## Caenorhabditis elegans CELE_Y14H12B.1 – C2H2-type domain-containing protein

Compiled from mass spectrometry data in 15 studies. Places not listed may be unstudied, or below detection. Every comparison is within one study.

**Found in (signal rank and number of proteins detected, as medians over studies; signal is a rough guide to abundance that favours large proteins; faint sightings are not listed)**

• whole body: #1900 of 5100 (4 studies, 1800 to 3100)
• whole organism: #1900 of 4100 (6 studies, 1200 to 2400)
• gonad: #1700 of 2700 (1 study)
• whole animal: #2400 of 5000 (3 studies, 1900 to 2800)

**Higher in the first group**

• whole 4-day-old adult Caenorhabditis elegans EG1285 unc-47p::GFP GABAergic reporter worms | 200 µg/mL silica nanoparticles vs water mock control | 1.7x (n=6)
• 1-day-old adult Caenorhabditis elegans sek-1 mutant worms | cisplatin (300 ug/ml, 6 h) vs untreated, in sek-1 mutants | 1.3x (n=4)

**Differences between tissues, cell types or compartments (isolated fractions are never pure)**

• Caenorhabditis elegans | gonad vs intestine, tissue pooled from five worms | 4x higher (n=4)